**tryptophan--tRNA ligase (PF3D7_1336900) in Plasmodium falciparum**

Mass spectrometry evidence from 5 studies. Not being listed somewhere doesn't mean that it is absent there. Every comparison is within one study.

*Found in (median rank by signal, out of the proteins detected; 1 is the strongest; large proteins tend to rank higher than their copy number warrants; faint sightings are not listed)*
* asexual blood stage (Plasmodium falciparum with Homo sapiens)	no. 680 of 5900 (1 study)
* stage V gametocytes	no. 420 of 2300 (1 study)
* cultured cells	no. 660 of 3800 (2 studies, 560 to 770)
* cultured cells (Plasmodium falciparum with Homo sapiens)	no. 1400 of 2500 (1 study)
* gametocytes	no. 2400 of 4300 (1 study)